# Tatdn3 (TatD DNase domain containing 3), Rattus norvegicus [M0R5U3]

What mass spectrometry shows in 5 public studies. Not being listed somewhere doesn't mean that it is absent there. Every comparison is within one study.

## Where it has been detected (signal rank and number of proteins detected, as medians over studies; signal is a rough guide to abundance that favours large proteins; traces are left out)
  left atrium  no. 2500 of 5600 (1 study)
  right atrium  no. 2600 of 5700 (1 study)
  right ventricle  no. 2600 of 5300 (1 study)
  left ventricle  no. 2700 of 5400 (1 study)
  heart  no. 3500 of 6400 (3 studies, 2900 to 3800)
  bone marrow mesenchymal stromal cells  no. 3800 of 7300 (1 study)

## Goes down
  doxorubicin vs saline, in hearts of young Sprague-Dawley rats, males and females pooled: 2.5-fold (n=6)